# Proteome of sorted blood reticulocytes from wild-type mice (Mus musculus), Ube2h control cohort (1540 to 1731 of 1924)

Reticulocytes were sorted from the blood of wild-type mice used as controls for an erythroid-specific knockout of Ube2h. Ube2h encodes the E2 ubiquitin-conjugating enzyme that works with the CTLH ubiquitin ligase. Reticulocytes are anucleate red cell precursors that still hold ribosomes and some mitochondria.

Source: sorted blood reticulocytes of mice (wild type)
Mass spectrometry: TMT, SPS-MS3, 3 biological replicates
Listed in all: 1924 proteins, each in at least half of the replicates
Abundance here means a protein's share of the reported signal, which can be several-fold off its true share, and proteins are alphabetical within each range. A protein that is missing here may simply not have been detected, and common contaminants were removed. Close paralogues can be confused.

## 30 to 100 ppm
Acadm [P45952]
AK157302 [I3ITR1]
Akap13 [A0A140LJJ5]
Arfgef2 [A2A5R2]
Arhgef12 [Q8R4H2]
Arl8b [Q9CQW2]
Atp2a2 [O55143]
Atp6v1f [Q9D1K2]
Babam1 [Q3UI43]
Becn1 [O88597]
Btk [P35991]
Camsap2 [H7BX08]
Chac2 [Q9CQG1]
Chmp1a [Q921W0]
Chmp4c [Q9D7F7]
Cisd2 [Q9CQB5]
Clcn7 [F6SUM2]
Clip1 [F8WIA1]
Dazap1 [Q9JII5]
Dcaf7 [P61963]
Dcp1a [Q91YD3]
Ddx6 [P54823]
Dhx30 [Q99PU8]
Dnajc11 [Q5U458]
Dynll1 [P63168]
Exoc2 [Q9D4H1]
Exoc4 [O35382]
Exoc6 [Q3U9D6]
Exoc7 [O35250]
Flot1 [O08917]
Fnta [Q61239]
Gnl1 [P36916]
Gsk3b [E9QAQ5]
Guk1 [E9Q7K1]
Hcls1 [P49710]
Hspb1 [P14602]
Ibtk [Q6ZPR6]
Klhl25 [Q8R2P1]
Kmt2c [F8WI37]
Kntc1 [Q8C3Y4]
Lrrc40 [A0A0R4J0W6]
Man2c1 [Q91W89]
Mff [Q6PCP5]
Mkln1 [O89050]
Mvp [E9Q3X0]
Naa20 [Q9DB82]
Napg [D3Z4B2]
Ndufs2 [Q91WD5]
Nfs1 [Q9Z1J3]
Otud4 [B2RRE7]
Paox [Q8C0L6]
Parp14 [Q2EMV9]
Pfdn4 [Q3UWL8]
Pithd1 [Q8BWR2]
Prkacb [P68181]
Prorsd1 [Q9D820]
Ptpn7 [Q8BUM3]
Pum1 [Q80U78]
Qtrt1 [Q9JMA2]
Rab3gap1 [Q80UJ7]
Rabggtb [P53612]
Rabif [Q91X96]
Rap1a [P62835]
Rbm39 [Q8VH51]
Rnf126 [Q91YL2]
Rps27 [Q6ZWU9]
Rtn3 [Q9ES97]
Sap130 [Q8BIH0]
Sdcbp [O08992]
Sec61a1 [P61620]
Setd3 [Q91WC0]
Slc38a5 [Q3U1J0]
Slc6a9 [P28571]
Slc9a1 [Q61165]
Snrpn [P63163]
Snx9 [Q91VH2]
Sphk1 [Q8CI15]
Stat5a [P42230]
Tm9sf2 [P58021]
Tmed10 [Q9D1D4]
Tmem30a [Q8VEK0]
Tmem9 [Q9CR23]
Tom1l1 [Q923U0]
Trappc11 [B2RXC1]
Trappc3 [O55013]
Trappc5 [Q9CQA1]
Tsc22d2 [E9Q7M2]
Ttc1 [Q91Z38]
Ube2i [P63280]
Ube4a [G3X9Y5]
Ublcp1 [Q8BGR9]
Vamp2 [B0QZN5]
Vps11 [Q91W86]
Vps13a [Q5H8C4]
Vps26a [P40336]
Xpo5 [Q924C1]
Ybx3 [Q9JKB3]
Zfyve19 [Q9DAZ9]
Zwilch [G3X9Z0]

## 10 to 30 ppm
2700097O09Rik [Q6PGK3]
Abcc1 [O35379]
Abracl [E9QMV2]
Ackr1 [A0A0R4J0J4]
Akap10 [O88845]
Arpc1b [Q91Z25]
Arrb1 [J3QNU6]
Asb1 [Q9WV74]
Atg2a [Q6P4T0]
Atp5me [Q06185]
Camsap1 [A0A0A0MQE5]
Carnmt1 [Q80UY1]
Ccdc25 [Q78PG9]
Cdc16 [Q8R349]
Ciao1 [Q99KN2]
Clpp [O88696]
Cnp [P16330]
Cpt2 [P52825]
Ddost [O54734]
Ddx20 [Q9JJY4]
Dnajc7 [A0A6I8MWX8]
Dtd1 [Q9DD18]
Eif2b1 [Q99LC8]
Eif4h [Q9WUK2]
Epg5 [Q80TA9]
Exosc4 [Q921I9]
Fadd [Q61160]
Focad [A2AKG8]
Fubp1 [Q3UUU2]
Fxr2 [Q6P5B5]
Gls [D3Z7P3]
Gmpr2 [Q99L27]
Gphn [A0JNY3]
Hcfc1 [B1AUX2]
Herc2 [Q4U2R1]
Hmgb3 [O54879]
Iars2 [Q8BIJ6]
Idh2 [P54071]
Kdm1a [A3KG93]
Lonp1 [Q8CGK3]
Lpcat3 [Q91V01]
Map2k1 [P31938]
Mettl26 [Q9DCS2]
Mical3 [A0A5F8MPU7]
Mkrn2 [Q9ERV1]
Myo1c [Q9WTI7]
Natd1 [Q9DBW3]
Ndrg3 [Q9QYF9]
Ndufa4 [Q62425]
Neu3 [Q9JMH7]
Ngly1 [Q9JI78]
Nisch [Q80TM9]
Nmnat3 [Q99JR6]
Nudt12 [Q9DCN1]
Paip1 [F6Y616]
Pak3 [Q61036]
Pcbd2 [Q9CZL5]
Pdlim5 [Q8CI51]
Pdxk [Q8K183]
Pgrmc2 [Q80UU9]
Pir [Q9D711]
Pkm [P52480]
Podxl [Q9R0M4]
Prdx5 [P99029]
Psmd10 [Q9Z2X2]
Pygl [Q9ET01]
Rab5b [P61021]
Rap2c [Q8BU31]
Rdh11 [Q9QYF1]
Relch [E9QM90]
Rell1 [Q8K2J7]
Rhob [P62746]
Rpl35 [Q6ZWV7]
Rps17 [P63276]
Septin1 [P42209]
Sh3bp1 [P55194]
Sh3tc2 [Q80VA5]
Sorbs1 [A0A286YCI8]
Srsf5 [Q9D8S5]
Stat2 [E9QJX9]
Stub1 [Q9WUD1]
Suox [Q8R086]
Supt5h [O55201]
Tapt1 [Q4VBD2]
Trappc13 [J3QNW4]
Trappc8 [A0A286YCX6]
Tsr2 [H7BWY8]
Uba5 [Q8VE47]
Umps [P13439]
Vwa5a [Q99KC8]
Xpot [Q9CRT8]
Zfyve1 [Q810J8]
Zng1 [Q8VEH6]